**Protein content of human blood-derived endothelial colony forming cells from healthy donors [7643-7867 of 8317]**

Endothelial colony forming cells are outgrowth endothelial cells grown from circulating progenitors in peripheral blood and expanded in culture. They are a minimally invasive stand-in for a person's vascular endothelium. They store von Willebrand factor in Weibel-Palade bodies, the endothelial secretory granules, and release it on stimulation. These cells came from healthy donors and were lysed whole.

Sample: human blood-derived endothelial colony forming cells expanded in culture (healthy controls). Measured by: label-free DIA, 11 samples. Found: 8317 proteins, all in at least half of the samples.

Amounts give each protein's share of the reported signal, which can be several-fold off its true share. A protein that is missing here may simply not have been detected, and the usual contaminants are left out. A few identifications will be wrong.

- SNX21 (Sorting nexin-21): 2.7 ppm
- TAGLN3 (Transgelin-3): 2.6 ppm
- MPV17L2 (Mpv17-like protein 2): 2.6 ppm
- TXNRD3 (Thioredoxin reductase 3): 2.6 ppm
- RASA2 (Ras GTPase-activating protein 2): 2.6 ppm
- PNMA2 (Paraneoplastic antigen Ma2): 2.6 ppm, seen in 7 of 11
- LCP2 (Lymphocyte cytosolic protein 2): 2.6 ppm, seen in 10 of 11
- SAYSD1 (SAYSvFN domain-containing protein 1): 2.6 ppm
- SLC35E2B (Solute carrier family 35 member E2B): 2.6 ppm, seen in 10 of 11
- ANGEL2 (Protein angel homolog 2): 2.6 ppm
- BMP2 (Bone morphogenetic protein 2): 2.6 ppm
- SETD1B (Histone-lysine N-methyltransferase SETD1B): 2.6 ppm
- MAPK13 (Mitogen-activated protein kinase 13): 2.6 ppm, seen in 6 of 11
- CNKSR3 (Connector enhancer of kinase suppressor of ras 3): 2.6 ppm, seen in 10 of 11
- KANSL1 (KAT8 regulatory NSL complex subunit 1): 2.6 ppm
- HMGXB4 (HMG domain-containing protein 4): 2.6 ppm
- ACTR3B (Actin-related protein 3B): 2.6 ppm
- COL11A1 (Collagen alpha-1(XI) chain): 2.6 ppm, seen in 10 of 11
- COX18 (Cytochrome c oxidase assembly protein COX18, mitochondrial): 2.6 ppm, seen in 9 of 11
- FBXW2 (F-box/WD repeat-containing protein 2): 2.6 ppm
- RASA4 (Ras GTPase-activating protein 4): 2.6 ppm
- HSPBAP1 (HSPB1-associated protein 1): 2.6 ppm, seen in 10 of 11
- KCTD2 (BTB/POZ domain-containing protein KCTD2): 2.6 ppm
- TPRN (Taperin): 2.6 ppm
- ASXL2 (Putative Polycomb group protein ASXL2): 2.6 ppm
- FAM3A (Protein FAM3A): 2.6 ppm
- ADAM19 (Disintegrin and metalloproteinase domain-containing protein 19): 2.6 ppm, seen in 10 of 11
- HERPUD2 (Homocysteine-responsive endoplasmic reticulum-resident ubiquitin-like domain member 2 protein): 2.6 ppm
- RFXAP (Regulatory factor X-associated protein): 2.6 ppm
- WDR25 (WD repeat-containing protein 25): 2.6 ppm, seen in 9 of 11
- MED21 (Mediator of RNA polymerase II transcription subunit 21): 2.6 ppm, seen in 10 of 11
- SAC3D1 (SAC3 domain-containing protein 1): 2.6 ppm
- ZNF524 (Zinc finger protein 524): 2.6 ppm
- DYRK1B (Dual specificity tyrosine-phosphorylation-regulated kinase 1B): 2.6 ppm
- ZNF644 (Zinc finger protein 644): 2.6 ppm
- APBA2 (Amyloid-beta A4 precursor protein-binding family A member 2): 2.6 ppm, seen in 8 of 11
- IRF6 (Interferon regulatory factor 6): 2.6 ppm, seen in 9 of 11
- RNFT1 (E3 ubiquitin-protein ligase RNFT1): 2.6 ppm
- CHST11 (Carbohydrate sulfotransferase 11): 2.6 ppm
- MAZ (Myc-associated zinc finger protein): 2.6 ppm, seen in 10 of 11
- ALKBH8 (tRNA (carboxymethyluridine(34)-5-O)-methyltransferase ALKBH8): 2.6 ppm
- FHIT (Bis(5'-adenosyl)-triphosphatase): 2.6 ppm, seen in 7 of 11
- NBR1 (Next to BRCA1 gene 1 protein): 2.5 ppm
- SMUG1 (Single-strand selective monofunctional uracil DNA glycosylase): 2.5 ppm
- KBTBD6/KBTBD7 (Kelch repeat and BTB domain-containing protein 6): 2.5 ppm, seen in 10 of 11
- GPAM (Glycerol-3-phosphate acyltransferase 1, mitochondrial): 2.5 ppm
- TLE4 (Transducin-like enhancer protein 4): 2.5 ppm
- ZBTB33 (Transcriptional regulator Kaiso): 2.5 ppm
- ZDHHC18 (Palmitoyltransferase ZDHHC18): 2.5 ppm
- PDCD1LG2 (Programmed cell death 1 ligand 2): 2.5 ppm, seen in 9 of 11
- TTC8 (Tetratricopeptide repeat protein 8): 2.5 ppm
- SEMA4G (Semaphorin-4G): 2.5 ppm
- DROSHA (Ribonuclease 3): 2.5 ppm
- TPCN1 (Two pore channel protein 1): 2.5 ppm
- NACC2 (Nucleus accumbens-associated protein 2): 2.5 ppm
- FZR1 (Fizzy-related protein homolog): 2.5 ppm
- PGAP4 (GPI-N-acetylgalactosamine transferase PGAP4): 2.5 ppm, seen in 10 of 11
- NCAPG2 (Condensin-2 complex subunit G2): 2.5 ppm
- GTPBP2 (GTP-binding protein 2): 2.5 ppm
- C15orf39 (Uncharacterized protein C15orf39): 2.5 ppm
- KLF12 (Krueppel-like factor 12): 2.5 ppm, seen in 10 of 11
- SH3PXD2A (SH3 and PX domain-containing protein 2A): 2.5 ppm, seen in 10 of 11
- ZBED3 (Zinc finger BED domain-containing protein 3): 2.5 ppm
- DBX2 (Homeobox protein DBX2): 2.5 ppm
- LENG9 (Leukocyte receptor cluster member 9): 2.5 ppm
- DACH1 (Dachshund homolog 1): 2.5 ppm, seen in 9 of 11
- TRAK2 (Trafficking kinesin-binding protein 2): 2.5 ppm
- S100A4 (Protein S100-A4): 2.5 ppm, seen in 6 of 11
- FAM193A (Protein FAM193A): 2.5 ppm
- SMPDL3B (Acid sphingomyelinase-like phosphodiesterase 3b): 2.5 ppm, seen in 9 of 11
- EFNB3 (Ephrin-B3): 2.5 ppm
- ERO1B (ERO1-like protein beta): 2.5 ppm
- UBE2Q2 (Ubiquitin-conjugating enzyme E2 Q2): 2.5 ppm
- FBRS (Probable fibrosin-1): 2.5 ppm
- RINL (Ras and Rab interactor-like protein): 2.5 ppm
- PRC1 (Protein regulator of cytokinesis 1): 2.5 ppm, seen in 8 of 11
- IGFBP3 (Insulin-like growth factor-binding protein 3): 2.5 ppm
- PIEZO2 (Piezo-type mechanosensitive ion channel component 2): 2.5 ppm, seen in 8 of 11
- ARG2 (Arginase-2, mitochondrial): 2.5 ppm
- ERRFI1 (ERBB receptor feedback inhibitor 1): 2.4 ppm
- KDM6A (Lysine-specific demethylase 6A): 2.4 ppm
- SERGEF (Secretion-regulating guanine nucleotide exchange factor): 2.4 ppm
- MTNAP1 (Mitochondrial nucleoid-associated protein 1): 2.4 ppm
- CHD6 (Chromodomain-helicase-DNA-binding protein 6): 2.4 ppm
- RHPN1 (Rhophilin-1): 2.4 ppm, seen in 10 of 11
- TICAM1 (TIR domain-containing adapter molecule 1): 2.4 ppm
- ANAPC10 (Anaphase-promoting complex subunit 10): 2.4 ppm
- ZDHHC2 (Palmitoyltransferase ZDHHC2): 2.4 ppm
- SUPT3H (Transcription initiation protein SPT3 homolog): 2.4 ppm, seen in 9 of 11
- PDE4B/PDE4D (3',5'-cyclic-AMP phosphodiesterase 4B): 2.4 ppm
- CLCN5 (H(+)/Cl(-) exchange transporter 5): 2.4 ppm
- TNFSF15 (Tumor necrosis factor ligand superfamily member 15): 2.4 ppm, seen in 8 of 11
- RAD17 (Cell cycle checkpoint protein RAD17): 2.4 ppm
- TBC1D30 (TBC1 domain family member 30): 2.4 ppm
- FIGNL1 (Fidgetin-like protein 1): 2.4 ppm
- FARP2 (FERM, ARHGEF and pleckstrin domain-containing protein 2): 2.4 ppm
- UBXN8 (UBX domain-containing protein 8): 2.4 ppm
- KMT2B (Histone-lysine N-methyltransferase 2B): 2.4 ppm, seen in 10 of 11
- ZBTB20 (Zinc finger and BTB domain-containing protein 20): 2.4 ppm
- TPGS1 (Tubulin polyglutamylase complex subunit 1): 2.4 ppm
- SECISBP2 (Selenocysteine insertion sequence-binding protein 2): 2.4 ppm
- PIK3CG (Phosphatidylinositol 4,5-bisphosphate 3-kinase catalytic subunit gamma isoform): 2.4 ppm
- FIZ1 (Flt3-interacting zinc finger protein 1): 2.4 ppm
- CORO2B (Coronin-2B): 2.4 ppm, seen in 10 of 11
- MAPDA (N6-Methyl-AMP deaminase): 2.4 ppm
- TYW1 (S-adenosyl-L-methionine-dependent tRNA 4-demethylwyosine synthase TYW1): 2.4 ppm
- NXT2 (NTF2-related export protein 2): 2.4 ppm, seen in 10 of 11
- CHD9 (Chromodomain-helicase-DNA-binding protein 9): 2.4 ppm
- PCMTD2 (Protein-L-isoaspartate O-methyltransferase domain-containing protein 2): 2.4 ppm
- GINM1 (Glycoprotein integral membrane protein 1): 2.4 ppm
- NINJ1 (Ninjurin-1): 2.4 ppm
- ZSCAN18 (Zinc finger and SCAN domain-containing protein 18): 2.4 ppm
- ZBTB38 (Zinc finger and BTB domain-containing protein 38): 2.4 ppm
- ZNF316 (Zinc finger protein 316): 2.4 ppm
- AFMID (Kynurenine formamidase): 2.4 ppm, seen in 10 of 11
- SLC25A35 (Solute carrier family 25 member 35): 2.4 ppm
- ING4 (Inhibitor of growth protein 4): 2.3 ppm, seen in 10 of 11
- ZNF532 (Zinc finger protein 532): 2.3 ppm
- KIF4A (Chromosome-associated kinesin KIF4A): 2.3 ppm
- ZSCAN26 (Zinc finger and SCAN domain-containing protein 26): 2.3 ppm, seen in 8 of 11
- AMPD3 (AMP deaminase 3): 2.3 ppm, seen in 10 of 11
- ZBED6 (Zinc finger BED domain-containing protein 6): 2.3 ppm
- CEP350 (Centrosome-associated protein 350): 2.3 ppm
- ELK1 (ETS domain-containing protein Elk-1): 2.3 ppm
- SLC5A6 (Sodium-dependent multivitamin transporter): 2.3 ppm
- TOX2 (TOX high mobility group box family member 2): 2.3 ppm, seen in 10 of 11
- COL6A2 (Collagen alpha-2(VI) chain): 2.3 ppm, seen in 9 of 11
- DNAAF9 (Dynein axonemal assembly factor 9): 2.3 ppm
- NABP1 (SOSS complex subunit B2): 2.3 ppm
- ACP5 (Tartrate-resistant acid phosphatase type 5): 2.3 ppm, seen in 8 of 11
- TBC1D16 (TBC1 domain family member 16): 2.3 ppm
- MSMP (Prostate-associated microseminoprotein): 2.3 ppm
- PDE7B (3',5'-cyclic-AMP phosphodiesterase 7B): 2.3 ppm, seen in 10 of 11
- RNF144B (E3 ubiquitin-protein ligase RNF144B): 2.3 ppm, seen in 9 of 11
- ZZZ3 (ZZ-type zinc finger-containing protein 3): 2.3 ppm
- RNPEPL1 (Aminopeptidase RNPEPL1): 2.3 ppm
- LIN37 (Protein lin-37 homolog): 2.3 ppm
- USP53 (Ubiquitin carboxyl-terminal hydrolase 53): 2.3 ppm
- BLTP3B (Bridge-like lipid transfer protein family member 3B): 2.3 ppm
- NEIL1 (Endonuclease 8-like 1): 2.3 ppm
- ABCA2 (ATP-binding cassette sub-family A member 2): 2.3 ppm
- PLXNB1 (Plexin-B1): 2.3 ppm
- KIAA0513 (Uncharacterized protein KIAA0513): 2.3 ppm, seen in 10 of 11
- CDK14 (Cyclin-dependent kinase 14): 2.2 ppm, seen in 10 of 11
- N4BP2 (NEDD4-binding protein 2): 2.2 ppm
- RASSF3 (Ras association domain-containing protein 3): 2.2 ppm, seen in 10 of 11
- PCDHGA11 (Protocadherin gamma-A11): 2.2 ppm
- PRIM2 (DNA primase large subunit): 2.2 ppm
- KLHL13 (Kelch-like protein 13): 2.2 ppm, seen in 10 of 11
- GON4L (GON-4-like protein): 2.2 ppm
- BICD1 (Protein bicaudal D homolog 1): 2.2 ppm
- INPP4B (Inositol polyphosphate 4-phosphatase type II): 2.2 ppm
- PITPNM1 (Membrane-associated phosphatidylinositol transfer protein 1): 2.2 ppm
- TTF2 (Transcription termination factor 2): 2.2 ppm
- EZH2 (Histone-lysine N-methyltransferase EZH2): 2.2 ppm
- ANKRD11 (Ankyrin repeat domain-containing protein 11): 2.2 ppm
- ZFYVE27 (Protrudin): 2.2 ppm
- ERN1 (Serine/threonine-protein kinase/endoribonuclease IRE1): 2.2 ppm, seen in 10 of 11
- HBP1 (HMG box-containing protein 1): 2.2 ppm
- PKP2 (Plakophilin-2): 2.2 ppm, seen in 10 of 11
- ZBTB40 (Zinc finger and BTB domain-containing protein 40): 2.2 ppm, seen in 9 of 11
- DNAH12 (Dynein axonemal heavy chain 12): 2.2 ppm
- NTAQ1 (Protein N-terminal glutamine amidohydrolase): 2.2 ppm
- SIPA1L2 (Signal-induced proliferation-associated 1-like protein 2): 2.2 ppm, seen in 8 of 11
- KIF3C (Kinesin-like protein KIF3C): 2.2 ppm, seen in 10 of 11
- ROBO1 (Roundabout homolog 1): 2.2 ppm, seen in 7 of 11
- MARK4 (MAP/microtubule affinity-regulating kinase 4): 2.2 ppm
- BRMS1 (Breast cancer metastasis-suppressor 1): 2.2 ppm
- MAST3 (Microtubule-associated serine/threonine-protein kinase 3): 2.2 ppm
- MRNIP (MRN complex-interacting protein): 2.2 ppm, seen in 10 of 11
- PPM1D (Protein phosphatase 1D): 2.2 ppm
- OSMR (Oncostatin-M-specific receptor subunit beta): 2.2 ppm
- ICE2 (Little elongation complex subunit 2): 2.2 ppm
- LRP6 (Low-density lipoprotein receptor-related protein 6): 2.2 ppm
- CTH (Cystathionine gamma-lyase): 2.2 ppm
- BBS9 (Protein PTHB1): 2.2 ppm
- RAB28 (Ras-related protein Rab-28): 2.2 ppm
- KATNBL1 (KATNB1-like protein 1): 2.2 ppm
- TMEM164 (Transmembrane protein 164): 2.2 ppm
- PTOV1 (Prostate tumor-overexpressed gene 1 protein): 2.2 ppm
- WRAP73 (WD repeat-containing protein WRAP73): 2.2 ppm
- GATAD1 (GATA zinc finger domain-containing protein 1): 2.2 ppm
- UBE2S (Ubiquitin-conjugating enzyme E2 S): 2.2 ppm
- IL17D (Interleukin-17D): 2.2 ppm
- TBX1 (T-box transcription factor TBX1): 2.2 ppm, seen in 8 of 11
- TEAD2 (Transcriptional enhancer factor TEF-4): 2.2 ppm, seen in 7 of 11
- CHML (Rab proteins geranylgeranyltransferase component A 2): 2.2 ppm
- FBXO2 (F-box only protein 2): 2.1 ppm, seen in 9 of 11
- PSEN2 (Presenilin-2): 2.1 ppm
- PRR5L (Proline-rich protein 5-like): 2.1 ppm, seen in 10 of 11
- GTDC1 (tRNA-queuosine alpha-mannosyltransferase): 2.1 ppm
- NDFIP2 (NEDD4 family-interacting protein 2): 2.1 ppm
- IFNAR2 (Interferon alpha/beta receptor 2): 2.1 ppm
- IFNAR1 (Interferon alpha/beta receptor 1): 2.1 ppm
- TRAF3 (TNF receptor-associated factor 3): 2.1 ppm
- MKRN1 (E3 ubiquitin-protein ligase makorin-1): 2.1 ppm
- TLR3 (Toll-like receptor 3): 2.1 ppm, seen in 10 of 11
- ZNF276 (Zinc finger protein 276): 2.1 ppm
- NBEAL1 (Neurobeachin-like protein 1): 2.1 ppm
- DSTYK (Dual serine/threonine and tyrosine protein kinase): 2.1 ppm
- NTHL1 (Endonuclease III-like protein 1): 2.1 ppm, seen in 10 of 11
- REXO1 (RNA exonuclease 1 homolog): 2.1 ppm
- MTRF1L (Peptide chain release factor 1-like, mitochondrial): 2.1 ppm
- ATG4C (Cysteine protease ATG4C): 2.1 ppm
- PLEKHB2 (Pleckstrin homology domain-containing family B member 2): 2.1 ppm, seen in 10 of 11
- RGN (Regucalcin): 2.1 ppm
- SP110 (Sp110 nuclear body protein): 2.1 ppm, seen in 10 of 11
- ZMYM1 (Zinc finger MYM-type protein 1): 2.1 ppm
- EDRF1 (Erythroid differentiation-related factor 1): 2.1 ppm
- CHST10 (Carbohydrate sulfotransferase 10): 2.1 ppm
- ADCY6 (Adenylate cyclase type 6): 2.1 ppm
- NLGN2 (Neuroligin-2): 2.1 ppm
- PRR14L (Protein PRR14L): 2.1 ppm
- SENP7 (Sentrin-specific protease 7): 2.1 ppm
- UMAD1 (UBAP1-MVB12-associated (UMA)-domain containing protein 1): 2.1 ppm
- SYDE1 (Rho GTPase-activating protein SYDE1): 2.1 ppm
- EXOC3L1 (Exocyst complex component 3-like protein): 2.1 ppm, seen in 8 of 11
- TINF2 (TERF1-interacting nuclear factor 2): 2.1 ppm, seen in 9 of 11
- YAF2 (YY1-associated factor 2): 2.1 ppm
- ZBTB4 (Zinc finger and BTB domain-containing protein 4): 2.1 ppm, seen in 9 of 11
- GGT7 (Glutathione hydrolase 7): 2.1 ppm
- C17orf58 (UPF0450 protein C17orf58): 2.1 ppm, seen in 8 of 11
- KAT14 (Cysteine-rich protein 2-binding protein): 2.1 ppm
- HAUS2 (HAUS augmin-like complex subunit 2): 2.1 ppm
- ARSG (Arylsulfatase G): 2.1 ppm